# SPBP23A10.11c Probable circularly permuted 1,3-beta-glucanase P23A10.11c YJL171C, Schizosaccharomyces pombe [Q9P7X4]

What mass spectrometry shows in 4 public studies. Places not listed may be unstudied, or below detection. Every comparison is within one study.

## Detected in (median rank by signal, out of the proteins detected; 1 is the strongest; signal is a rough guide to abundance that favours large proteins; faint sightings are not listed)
cultured cells [no. 1100 of 2400 (2 studies, 1000 to 1100)]

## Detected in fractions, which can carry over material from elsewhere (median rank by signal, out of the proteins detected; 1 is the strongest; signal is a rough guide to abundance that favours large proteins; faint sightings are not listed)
cultured cells, culture medium [no. 35 of 2800 (1 study)]

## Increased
thiamine (3 h, slp1 repression) vs no thiamine (3 h) — fission yeast p41-nmt1:slp1 cells grown in EMM — 2.8× (n=4)
thiamine (4 h, slp1 repression) vs 0 h — fission yeast p41-nmt1:slp1 cells grown in EMM — 4× (n=4)
thiamine (5 h, slp1 repression) vs 0 h — fission yeast p41-nmt1:slp1 cells grown in EMM — 4.6× (n=4)
thiamine (6 h, slp1 repression) vs 0 h — fission yeast p41-nmt1:slp1 cells grown in EMM — 4.9× (n=4)
phosphate-free medium for 8 h vs before starvation — Schizosaccharomyces pombe whole-cell lysates — 1.5×
phosphate-free medium for 12 h vs before starvation — Schizosaccharomyces pombe whole-cell lysates — 1.7×